ECT1 – YTH domain-containing protein ECT1 in Arabidopsis thaliana

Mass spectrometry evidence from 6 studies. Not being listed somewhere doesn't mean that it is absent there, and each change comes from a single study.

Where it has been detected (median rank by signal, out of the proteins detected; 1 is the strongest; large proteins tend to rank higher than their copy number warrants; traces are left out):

• embryo	rank 1100 of 1900 (1 study)
• cell suspension culture	rank 2200 of 4800 (1 study)
• whole plant	rank 4500 of 8400 (2 studies, 3500 to 5400)
• seed	rank 4500 of 7800 (1 study)
• seedling	rank 4200 of 6100 (1 study)

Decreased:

• nitrogen starvation vs control with nitrogen [Arabidopsis thaliana Col-0 plants]: 2.9x (n=4)
• carbon starvation vs control with carbon, in atg5 knockout [Arabidopsis thaliana plants]: 3x (n=4)